== Plcb1, 1-phosphatidylinositol 4,5-bisphosphate phosphodiesterase beta-1, Mus musculus ==

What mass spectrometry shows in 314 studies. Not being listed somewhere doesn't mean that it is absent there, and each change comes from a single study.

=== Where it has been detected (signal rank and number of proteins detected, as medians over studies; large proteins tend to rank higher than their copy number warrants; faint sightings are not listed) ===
• prefrontal cortex	rank 140 of 5600 (4 studies, 36 to 180)
• cortical GFP-negative cells	rank 130 of 4700 (1 study)
• medial prefrontal cortex	rank 100 of 2400 (1 study)
• cerebral cortex	rank 220 of 4400 (16 studies, middle half 170 to 530)
• striatum	rank 240 of 4700 (11 studies, middle half 210 to 280)
• brain	rank 280 of 4400 (46 studies, middle half 190 to 680)
• cultured hippocampal neurons	rank 280 of 4400 (1 study)
• motor cortex	rank 200 of 2100 (1 study)
• thalamus	rank 340 of 5200 (2 studies, 260 to 410)
• hippocampus	rank 310 of 4100 (46 studies, middle half 210 to 540)
• forebrain	rank 340 of 4700 (2 studies, 230 to 450)
• caudate putamen	rank 210 of 1500 (1 study)
• ventral tegmental area	rank 310 of 3200 (1 study)
• cortical neurons (Mus musculus with West Nile virus)	rank 400 of 4800 (1 study)
• hippocampal graft (Homo sapiens with Mus musculus)	rank 520 of 7600 (1 study)
• mixed forebrain culture	rank 340 of 3300 (1 study)
• cortex	rank 350 of 3400 (4 studies, 180 to 600)
• forebrain excitatory neurons	rank 440 of 4700 (1 study)
• corpus callosum	rank 490 of 5100 (2 studies, 240 to 730)
• cortico-hippocampal neurons	rank 440 of 3800 (1 study)
• nucleus accumbens	rank 300 of 1700 (4 studies, 220 to 370)
• frontal cortex	rank 480 of 4200 (3 studies, 130 to 510)
• glomerular endothelial cells	rank 510 of 4000 (1 study)
• midbrain	rank 610 of 5100 (1 study)
• olfactory bulb	rank 530 of 3600 (3 studies, 200 to 580)
• dentate gyrus	rank 590 of 3800 (2 studies, 360 to 820)
• ventral mesencephalon	rank 370 of 1500 (1 study)
• hippocampal slice culture	rank 400 of 1800 (1 study)
• dorsal root ganglion	rank 850 of 7900 (3 studies, 720 to 3400)
• primary neurons	rank 760 of 5000 (2 studies, 610 to 910)
• medial forebrain bundle	rank 410 of 1500 (1 study)
• cortical neurons	rank 830 of 4900 (9 studies, middle half 640 to 1000)
• glomeruli	rank 1300 of 9700 (1 study)
• hippocampal neurons	rank 1200 of 7300 (2 studies, 830 to 1500)
• hippocampal CA pyramidal cell layer	rank 840 of 3800 (1 study)
• cortical cultures	rank 1000 of 4200 (1 study)
• hypothalamus	rank 1000 of 3900 (9 studies, middle half 790 to 1100)
• nucleus pulposus	rank 1100 of 4300 (1 study)
• kidney glomerulus	rank 1700 of 8800 (1 study)
• dentate gyrus granule cell layer	rank 1100 of 3700 (1 study)
• cerebellum	rank 1300 of 5500 (9 studies, middle half 620 to 1400)
• cortical cultures (Mus musculus with Human alphaherpesvirus 1)	rank 1200 of 4100 (1 study)
• pancreas	rank 1500 of 7000 (3 studies, 1200 to 3500)
• peripheral nerve	rank 1100 of 2900 (1 study)
• inhibitory forebrain neurons	rank 1300 of 3800 (1 study)
• astrocytes	rank 1700 of 6200 (1 study)
• brain endothelial cells	rank 1700 of 4300 (5 studies, 1200 to 1700)
• thoracic aorta	rank 2400 of 7900 (1 study)
• cerebral microvessels	rank 1300 of 2300 (1 study)
• brainstem	rank 1500 of 3300 (1 study)
• spinal cord	rank 1600 of 3400 (4 studies, 1100 to 1800)
• Purkinje cells	rank 1400 of 2600 (1 study)
• neural retina	rank 2200 of 6200 (2 studies)
• sciatic nerve	rank 2100 of 5500 (6 studies, 700 to 2700)
• embryonic cerebral cortex	rank 2200 of 6200 (2 studies, 2000 to 2400)
• glomerulus	rank 2100 of 5100 (4 studies, 1500 to 2400)
• lung	rank 2500 of 6300 (15 studies, middle half 2100 to 3500)
• circle of Willis	rank 2100 of 4000 (1 study)
• pancreatic islets	rank 3100 of 8400 (3 studies, 490 to 3200)
• subcutaneous adipose tissue	rank 3100 of 8700 (1 study)
• liver	rank 2800 of 6500 (18 studies, middle half 1900 to 4100)
• visceral adipose tissue	rank 2800 of 6400 (2 studies, 2500 to 3100)
• alveolar macrophages	rank 2300 of 4000 (1 study)
• neocortex	rank 2700 of 5100 (1 study)
• kidney	rank 2900 of 5800 (19 studies, middle half 2500 to 3300)
• retina	rank 2900 of 5400 (6 studies, 1300 to 3900)
• kidney tubules	rank 3100 of 6100 (2 studies, 2900 to 3300)
• epididymal white adipose tissue	rank 3000 of 5500 (4 studies, 2100 to 4000)
• gonadal adipose tissue	rank 3200 of 6400 (1 study)
• brown adipose tissue	rank 2900 of 4700 (3 studies, 1300 to 3800)
• bEnd.3 cells	rank 3200 of 5300 (2 studies, 3100 to 3400)
• liver endothelial cells	rank 2800 of 4100 (1 study)
• MIN6 cells	rank 4000 of 8300 (1 study)
• podocytes	rank 3800 of 7400 (1 study)
• liver sinusoidal endothelial cells	rank 3800 of 6500 (1 study)
• adipose tissue	rank 3900 of 6500 (1 study)
• large intestine	rank 4200 of 7300 (1 study)
• subcutaneous white adipose tissue	rank 3900 of 6100 (3 studies, 3200 to 4300)
• gonadal white adipocytes	rank 4400 of 7600 (1 study)
• colon	rank 4800 of 8800 (3 studies, 1400 to 6400)
• embryonic fibroblasts	rank 4600 of 8400 (2 studies, 3300 to 6000)
• peritoneal macrophages	rank 4200 of 6800 (1 study)
• microglia	rank 4700 of 8000 (2 studies, 4000 to 5400)
• neuroblastoma tumor	rank 5000 of 8200 (2 studies, 4200 to 5700)
• stomach	rank 4700 of 7400 (2 studies, 4500 to 4900)
• spinal cord macrophages	rank 5000 of 8400 (1 study)
• Hepa 1-6 cells	rank 5000 of 7800 (1 study)
• embryo head	rank 5000 of 7400 (1 study)
• hepatoma cells	rank 5600 of 8600 (1 study)
• mammary xenograft tumor (Homo sapiens with Mus musculus)	rank 5600 of 8100 (1 study)

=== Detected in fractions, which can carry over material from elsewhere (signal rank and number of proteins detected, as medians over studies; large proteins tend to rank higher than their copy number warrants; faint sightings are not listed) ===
• brain, synaptoneurosomes	rank 97 of 4300 (1 study)
• brain, synaptic vesicles	rank 86 of 3100 (1 study)
• brain, myelin	rank 67 of 1300 (2 studies, 27 to 110)
• cerebral cortex, synaptoneurosomes	rank 180 of 5500 (2 studies, 110 to 260)
• forebrain, integral membranes	rank 120 of 1900 (1 study)
• hippocampus, FACS-sorted mossy fiber synaptosomes	rank 150 of 2400 (1 study)
• brain, membranes	rank 190 of 3700 (4 studies, 120 to 780)
• striatum, synaptosomes	rank 360 of 7800 (1 study)
• cerebral cortex, synaptosomes	rank 330 of 6400 (2 studies, 200 to 470)
• spinal cord, insoluble fraction	rank 260 of 3800 (1 study)
• cortical neuron neurites, neurites	rank 300 of 4500 (1 study)
• striatum, crude synaptosomes	rank 150 of 830 (1 study)
• cerebral cortex, cytosol	rank 500 of 8200 (1 study)
• hippocampus, synaptic membranes	rank 300 of 2900 (1 study)
• hippocampus, cytosol	rank 550 of 7800 (1 study)
• cerebral cortex, synaptic fraction	rank 280 of 1700 (1 study)
• striatum, extracellular vesicles	rank 200 of 790 (1 study)
• striatum synaptosomes, synaptosomes	rank 370 of 2500 (1 study)
• cortical neuron soma, soma	rank 560 of 5800 (1 study)
• brain, synaptosomes	rank 330 of 1800 (1 study)
• synaptosomes	rank 380 of 2300 (2 studies, 340 to 430)
• hippocampus, synaptosomes	rank 500 of 3900 (6 studies, 250 to 560)
• brain, mitochondria	rank 430 of 2700 (2 studies, 340 to 530)
• frontal cortex, synaptosomes	rank 480 of 3000 (1 study)
• hippocampus, autophagic vesicles	rank 400 of 1800 (1 study)
• hippocampus, soluble fraction	rank 360 of 1500 (1 study)
• hippocampus, P2 membrane fraction	rank 520 of 2900 (1 study)
• brain and spinal cord, myelin	rank 660 of 4400 (1 study)
• brain, extracellular vesicles	rank 570 of 2900 (2 studies, 260 to 880)
• striatum, synaptic membranes	rank 620 of 2700 (2 studies, 590 to 640)
• cortical cultures, culture medium (Mus musculus with Human alphaherpesvirus 1)	rank 660 of 2600 (1 study)
• prefrontal cortex, synaptic membranes	rank 730 of 3100 (1 study)
• dermal microvascular endothelial cells, extracellular vesicles	rank 850 of 3300 (1 study)
• inferior colliculus, synaptosome-enriched P2 fraction	rank 1000 of 4700 (1 study)
• gonadal white adipocytes, culture medium	rank 1700 of 6900 (1 study)

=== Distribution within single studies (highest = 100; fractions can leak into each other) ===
• glomerular endothelial cells 100, mesangial cells 3
• brain 100, kidney 21, liver 17
• cerebral cortex 100, hippocampus 73, cerebellum 35
• brain 100, kidney 21, liver 20
• brain 100, kidney 15, subcutaneous white adipose tissue 12, gonadal adipose tissue 11, down to small intestine 4
• dorsal spinal cord 100, sciatic nerve 75, dorsal root ganglion 37, paw skin 7
• fractions of neural stem cells: nucleus 100, cytosol 40, whole 29
• frontal cortex 100, hippocampus 77, septum 65, olfactory bulb 65, down to cerebellum 24

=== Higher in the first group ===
• 4 weeks vs 1 week of age — brain of C57BL/6J mice — 1.9-fold (n=9)
• IL-4 vs untreated — cultured primary mouse mast cells — 1.8-fold (n=4)
• IgE and IL-4 vs untreated — cultured primary mouse mast cells — 2-fold (n=4)
• E15.5 vs E14 — neocortex lysate of CD-1 mice — 2-fold (n=3)
• P0 vs E17 — neocortex lysate of CD-1 mice — 1.6-fold (n=3)
• high-fat diet vs control diet — visceral white adipose tissue of adult male C57BL/6 mice — 1.6-fold (n=6)
• high-fat diet in low responders vs control diet — visceral white adipose tissue of adult male C57BL/6 mice — 1.7-fold (n=6)

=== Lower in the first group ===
• Lactobacillus reuteri lysate vs untreated, day 8 of differentiation — 3T3-L1 adipocytes differentiated in culture — 1.8-fold (n=4)
• amyloid plaques of APPPS1-21 mice vs regions of non-transgenic littermates — laser-microdissected brain tissue regions of mice — 7-fold (n=6)
• K3 tauopathy transgenic vs wild type, both vehicle-treated — brain hemispheres of mice — 1.6-fold (n=4)
• K3 tauopathy model vs wild type, both vehicle-treated — left brain hemisphere (without cerebellum) of male mice — 1.7-fold (n=4)
• insulin glargine vs vehicle, in Atm knockout — cerebellum of adult mice — 2.5-fold (n=3)
• cyclopiazonic acid (36 h) vs untreated — cranial motor neurons induced from mouse embryonic stem cells — 1.4-fold (n=2)
• medium from Atg7 knockout adipocytes vs medium from wild type adipocytes, both on high-fat diet — medium conditioned for 24 h by gonadal white adipose tissue adipocytes from high-fat-diet-fed mice — 4.5-fold (n=4)
• wild-type Citrobacter rodentium infection vs uninfected — intestinal epithelial cells isolated from the colon of mice — 2.1-fold (n=2)
• cerulein-induced acute pancreatitis vs sham — pancreas of mice — 1.6-fold (n=6)
• 24 h 2D culture of primary hepatocytes vs whole liver — primary hepatocytes isolated from liver of adult male C57BL/6NTac mice and 2D-cultured vs liver of adult male C57BL/6NTac mice — quantified only in Liver (n=8)
• spared nerve injury vs sham surgery, 14 days after — sciatic nerve of 4-week-old male mice — 1.6-fold (n=6)
• R6/2 vs non-carrier, both with astrocyte-targeted ZFP — striatum of mice — 1.9-fold (n=3)

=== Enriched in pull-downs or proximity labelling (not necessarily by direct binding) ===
• FZD4-BioID pull-down vs GFP-BioID pull-down — streptavidin pull-downs of V5-FZD4-BioID from mouse bEnd.3 brain endothelial cells vs streptavidin pull-downs of GFP-BioID from mouse bEnd.3 brain endothelial cells — quantified only in FZD4 bait (n=2)

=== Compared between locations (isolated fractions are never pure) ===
• brain capillary fraction vs whole brain lysate — Mus musculus — 6-fold lower (n=4)
• isolated brain endothelial cells vs full brain tissue — Mus musculus — 3.3-fold lower (n=4)
• cerebellum vs hippocampus, males — Mus musculus synaptic membranes — 4-fold lower (n=4)
• cerebellum vs frontal cortex — Mus musculus — 4.1-fold lower (n=8)
• dorsal spinal cord vs dorsal root ganglia — Mus musculus — 2.7-fold higher (n=6)
• kidney vs brain — Mus musculus — 4.7-fold lower (n=2)
• kidney vs brain — Mus musculus — 4.8-fold lower (n=2)
• kidney vs liver, ZT10 — Mus musculus nuclear extract — 2.4-fold higher (n=3)
• liver vs brain — Mus musculus — 5.9-fold lower (n=2)
• liver vs brain — Mus musculus — 5-fold lower (n=2)
• lung vs liver, ZT7 — Mus musculus nuclear extract — 4.1-fold higher (n=3)
• lung vs liver, ZT10 — Mus musculus nuclear extract — 2.9-fold higher (n=3)
• mesangial cells vs endothelial cells — Mus musculus — 17-fold lower (n=5)
• nucleus vs whole cell input — mouse neural stem cells — 3.1-fold higher (n=4)
• nucleus vs cytosol — mouse neural stem cells — 2.4-fold higher (n=4)
• podocytes vs endothelial cells — Mus musculus — 150-fold lower (n=5)

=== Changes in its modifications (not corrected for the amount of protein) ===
• S1177 phosphorylation (Q9Z1B3): K3 tauopathy model vs wild type, both vehicle-treated — left brain hemisphere (without cerebellum) of male mice — 1.3-fold lower (n=4)
• S1177 phosphorylation (Q9Z1B3): pilocarpine-induced status epilepticus vs mock treatment, both 4 h after, diazepam given to both — hippocampus of adult male C57BL/6N mice — 1.4-fold higher (n=4)
• S1197 phosphorylation (Q9Z1B3): K3 tauopathy model vs wild type, both vehicle-treated — left brain hemisphere (without cerebellum) of male mice — 1.6-fold lower (n=4)
• S1199 phosphorylation (Q9Z1B3): antimycin A vs untreated, both insulin-stimulated — mouse 3T3-L1 adipocytes differentiated in culture — 2.3-fold higher (n=4)
• S1200 phosphorylation (Q9Z1B3): K3 tauopathy transgenic vs wild type, both vehicle-treated — brain hemispheres of mice — 1.9-fold lower (n=4)
• S473 phosphorylation (Q9Z1B3): pilocarpine-induced status epilepticus vs mock treatment, both 4 h after, diazepam given to both — hippocampus of adult male C57BL/6N mice — 1.4-fold higher (n=4)
• S473 phosphorylation (Q9Z1B3): pilocarpine-induced status epilepticus vs mock treatment, both 24 h after, diazepam given to both — hippocampus of adult male C57BL/6N mice — 1.7-fold higher (n=4)
• S477 phosphorylation (Q9Z1B3): K3 tauopathy transgenic vs wild type, both vehicle-treated — brain hemispheres of mice — 1.7-fold lower (n=4)
• S477 phosphorylation (Q9Z1B3): K3 tauopathy model vs wild type, both vehicle-treated — left brain hemisphere (without cerebellum) of male mice — 1.9-fold lower (n=4)
• S477 phosphorylation (Q9Z1B3): pilocarpine-induced status epilepticus vs mock treatment, both 4 h after, diazepam given to both — hippocampus of adult male C57BL/6N mice — 1.4-fold higher (n=4)
• S532 phosphorylation (Q9Z1B3): pilocarpine-induced status epilepticus vs mock treatment, both 4 h after, diazepam given to both — hippocampus of adult male C57BL/6N mice — 1.4-fold higher (n=4)
• S582 phosphorylation (Q9Z1B3): K3 tauopathy transgenic vs wild type, both vehicle-treated — brain hemispheres of mice — 1.7-fold lower (n=4)
• S582 phosphorylation (Q9Z1B3): K3 tauopathy model vs wild type, both vehicle-treated — left brain hemisphere (without cerebellum) of male mice — 1.6-fold lower (n=4)
• S848 phosphorylation (Q9Z1B3): dexamethasone vs untreated, both unstimulated — mouse 3T3-L1 adipocytes differentiated in culture — 4.3-fold lower (n=4)
• S848 phosphorylation (Q9Z1B3): K3 tauopathy model vs wild type, both vehicle-treated — left brain hemisphere (without cerebellum) of male mice — 1.5-fold lower (n=4)
• S853 phosphorylation (Q9Z1B3): K3 tauopathy model vs wild type, both vehicle-treated — left brain hemisphere (without cerebellum) of male mice — 1.7-fold lower (n=4)
• S982 phosphorylation (Q9Z1B3): K3 tauopathy transgenic vs wild type, both vehicle-treated — brain hemispheres of mice — 1.9-fold lower (n=4)
• S982 phosphorylation (Q9Z1B3): K3 tauopathy model vs wild type, both vehicle-treated — left brain hemisphere (without cerebellum) of male mice — 1.6-fold lower (n=4)
• S982+S987 phosphorylation (Q9Z1B3): TrkC D240A;D242A knock-in vs wild type — cortex of 4-6 week-old mice — 1.4-fold lower (n=4)
• T1214 phosphorylation (Q9Z1B3): pilocarpine-induced status epilepticus vs mock treatment, both 4 h after, diazepam given to both — hippocampus of adult male C57BL/6N mice — 1.6-fold lower (n=4)
• T847 phosphorylation (Q9Z1B3): pilocarpine-induced status epilepticus vs mock treatment, both 24 h after, diazepam given to both — hippocampus of adult male C57BL/6N mice — 1.3-fold lower (n=4)